Title: Escherichia coli ppx Exopolyphosphatase

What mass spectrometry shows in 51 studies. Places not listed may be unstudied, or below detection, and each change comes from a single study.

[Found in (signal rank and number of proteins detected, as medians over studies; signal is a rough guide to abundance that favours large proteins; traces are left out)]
cultured cells (Escherichia coli with Piromyces finnis)	no. 600 of 1600 (1 study)
cultured cells (Escherichia coli with Escherichia virus T7)	no. 820 of 2700 (1 study)
biofilm	no. 1000 of 2400 (1 study)
cultured cells	no. 960 of 1900 (46 studies, middle half 720 to 1100)
cultured cells (Escherichia coli with Escherichia phage hildybeyeler)	no. 1100 of 2400 (1 study)

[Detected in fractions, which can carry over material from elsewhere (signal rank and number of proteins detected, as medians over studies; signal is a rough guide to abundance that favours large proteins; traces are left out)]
cultured cells, protein aggregates	no. 180 of 2400 (1 study)
cultured cells, soluble high molecular weight fraction	no. 510 of 1800 (1 study)
cultured cells, soluble fraction	no. 620 of 2100 (1 study)

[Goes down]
editing-deficient IleRS vs wild-type IleRS, both with clpB deletion and valine added, in Escherichia coli K-12 cells: 1.6x (n=4)
editing-deficient IleRS vs wild-type IleRS, both with clpB deletion and norvaline added, in Escherichia coli K-12 cells: 2.3x (n=4)
norvaline added vs no addition, editing-deficient IleRS with clpB deletion, in Escherichia coli K-12 cells: 2x (n=4)
norvaline added vs no addition, editing-deficient IleRS, in Escherichia coli K-12 cells: 1.6x (n=4)
early stationary phase vs exponential phase, in OOPS interphase (protein-RNA adducts) from UV-cross-linked Escherichia coli K-12 DH5α cells grown in M9LB medium: 1.4x (n=3)